Title: Regulator of Ty1 transposition protein 105 (RTT105), Saccharomyces cerevisiae

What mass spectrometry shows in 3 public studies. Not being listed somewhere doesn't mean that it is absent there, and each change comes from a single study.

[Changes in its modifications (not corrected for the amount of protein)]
* S30 phosphorylation (P40063): Saccharomyces cerevisiae wild-type cells grown in synthetic dextrose complete medium | nitrogen starvation vs exponential growth, wild type | 1.6x lower (n=6)
* S48 phosphorylation (P40063): Saccharomyces cerevisiae wild-type cells grown in synthetic dextrose complete medium | nitrogen starvation vs exponential growth, wild type | 1.7x lower (n=6)
* S78 phosphorylation (P40063): Saccharomyces cerevisiae cells grown in SD medium | 8 days of starvation vs exponential growth, both untreated | quantified only in day 8 untreated (n=3)
* T36 phosphorylation (P40063): W303 Saccharomyces cerevisiae cells synchronized in G1 with alpha factor and released | nocodazole mitotic arrest (90 min) vs early S-phase (30 min) after release from G1 | 2.1x higher (n=3)